Title: Lama3 Laminin subunit alpha-3, Mus musculus

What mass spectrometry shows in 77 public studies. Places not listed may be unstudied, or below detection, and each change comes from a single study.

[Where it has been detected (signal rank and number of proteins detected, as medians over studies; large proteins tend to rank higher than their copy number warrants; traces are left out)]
lung tumor | #150 of 5500 (1 study)
cornea (Mus musculus with Homo sapiens) | #160 of 830 (1 study)
glomeruli | #620 of 9700 (1 study)
cornea | #230 of 1000 (2 studies, 160 to 290)
kidney glomerulus | #820 of 8800 (1 study)
lung | #840 of 5700 (15 studies, middle half 230 to 1500)
ear dermis | #600 of 2000 (1 study)
back skin dermis | #600 of 1900 (1 study)
paw skin | #1200 of 6900 (2 studies, 1100 to 1200)
femur | #1200 of 6200 (1 study)
cerebral microvessels | #750 of 2300 (1 study)
muscle | #1200 of 3500 (1 study)
glomerulus | #1800 of 6100 (5 studies, 930 to 2100)
mammary tumor cells | #1200 of 2700 (1 study)
cortical GFP-negative cells | #1500 of 3900 (2 studies, 1500 to 1600)
skin | #1800 of 5400 (2 studies, 110 to 3500)
thoracic aorta | #2300 of 7900 (1 study)
brain | #2200 of 6600 (8 studies, middle half 1600 to 3900)
saliva | #1400 of 2700 (1 study)
spleen | #2400 of 6800 (4 studies, 1600 to 4100)
kidney | #2500 of 6600 (6 studies, 1600 to 4900)
colon epithelial cells | #2700 of 6800 (3 studies, 2600 to 2800)
ileum | #2600 of 6100 (1 study)
blood plasma | #1600 of 2400 (1 study)
submandibular gland | #2100 of 3900 (1 study)
heart | #2500 of 5200 (4 studies, 1700 to 4700)
cardiomyocytes | #2600 of 5500 (1 study)
intestinal crypts | #2300 of 4100 (1 study)
sublingual gland | #2300 of 3900 (1 study)
proximal colon | #2800 of 5900 (1 study)
forepaw | #2200 of 3500 (1 study)
thymus | #3300 of 7900 (2 studies, 2700 to 3800)
neural stem cells | #2100 of 3100 (1 study)
blood myeloid cells | #3000 of 6000 (1 study)
liver-recruited macrophages | #2600 of 4600 (1 study)
distal colon | #3000 of 6000 (1 study)
bone marrow | #3100 of 6200 (1 study)
back skin | #2400 of 3600 (1 study)
stomach | #3800 of 7700 (2 studies, 3300 to 4300)
striatum | #4200 of 7800 (1 study)
gonadal adipose tissue | #3900 of 6400 (1 study)
kidney tubules | #3800 of 6100 (2 studies, 3600 to 4100)
large intestine | #4600 of 7300 (1 study)
colon epithelium (Mus musculus with Citrobacter rodentium) | #4300 of 6300 (1 study)

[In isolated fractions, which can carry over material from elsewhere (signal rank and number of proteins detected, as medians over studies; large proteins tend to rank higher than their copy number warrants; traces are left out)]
lung, integral membranes | #46 of 2200 (1 study)
prostate organoids, culture medium | #21 of 310 (1 study)
TKE2 cells, extracellular vesicles | #56 of 1200 (1 study)
lung, insoluble fraction | #180 of 2000 (1 study)
lung, extracellular vesicles | #210 of 2600 (1 study)
lung, nuclear extract | #420 of 7400 (1 study)
pancreas, extracellular matrix-enriched fraction | #240 of 1200 (1 study)
dermal microvascular endothelial cells, extracellular vesicles | #990 of 3300 (1 study)

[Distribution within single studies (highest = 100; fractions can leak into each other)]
kidney 100, liver 83, brain 44
lung 100, bone marrow 17, brain 11, heart 9, down to subcutaneous white adipose tissue 4
paw skin 100, sciatic nerve 7, dorsal root ganglion 5
fractions of 4T1 cells: small extracellular vesicles 100, motile vesicles 61, blebbisomes 38, large extracellular vesicles 27, down to 2800 g pellet 20

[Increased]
C. rodentium-attached vs non-attached cells, wild-type infection at 6 dpi [EpCAM+ colonic epithelial cells sorted from distal colon of C57BL/6 mice]: 2x (n=3)
C. rodentium-attached vs non-attached cells, CRM12 infection at 6 dpi [EpCAM+ colonic epithelial cells sorted from distal colon of C57BL/6 mice]: 1.7x (n=3)
old vs young [back skin of mice]: 1.5x (n=4)

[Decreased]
DSS colitis day 80 vs healthy [decellularized extracellular matrix of colon from mice]: 3.3x (n=5)
medium from Atg7 knockout adipocytes vs medium from wild type adipocytes, both on high-fat diet [medium conditioned for 24 h by gonadal white adipose tissue adipocytes from high-fat-diet-fed mice]: 2.7x (n=4)
heterozygous Chchd10 mutant knock-in vs wild type [heart tissue of mice]: 1.3x (n=4)
wild-type Citrobacter rodentium infection vs uninfected [intestinal epithelial cells isolated from the colon of mice]: 1.3x (n=2)
cold (5 °C) vs thermoneutral (30 °C), 3 weeks [subcutaneous white adipose tissue of male C57BL/6J mice]: 1.7x (n=5)

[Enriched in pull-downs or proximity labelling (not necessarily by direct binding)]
ECM enrichment vs non-enriched lysate [lung tissue of mice]: 2.4x (n=6, technical repeats)

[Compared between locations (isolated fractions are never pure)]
MoVes vs large EVs [extracellular vesicles from mouse 4T1 breast cancer cells]: 1.9x higher (n=3)
villi vs crypts, both pair-fed [Mus musculus]: 2.2x higher (n=7)
kidney vs brain [Mus musculus]: 2.2x higher (n=2)
kidney vs liver, ZT7 [Mus musculus nuclear extract]: 2.5x lower (n=3)
liver vs brain [Mus musculus]: 1.9x higher (n=2)
lung vs liver, ZT7 [Mus musculus nuclear extract]: 5x higher (n=3)